**POFUT1, GDP-fucose protein O-fucosyltransferase 1 in Cricetulus griseus**

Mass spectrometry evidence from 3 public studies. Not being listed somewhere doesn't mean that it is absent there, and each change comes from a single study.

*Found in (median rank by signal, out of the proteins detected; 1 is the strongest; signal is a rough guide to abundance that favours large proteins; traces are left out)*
CHO-K1GS cells	no. 980 of 4700 (1 study)
CHO-K1 cells	no. 2100 of 5000 (2 studies, 1600 to 2500)

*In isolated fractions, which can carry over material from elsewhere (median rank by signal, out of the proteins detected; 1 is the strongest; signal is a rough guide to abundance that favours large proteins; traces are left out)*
CHO cells, subcellular fractions pooled	no. 1000 of 4600 (1 study)

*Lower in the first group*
non-antibody-producing CHO-K1GS cells grown in shake-flask culture | stationary phase (168 h) vs exponential growth phase (96 h) | 1.8-fold (n=4)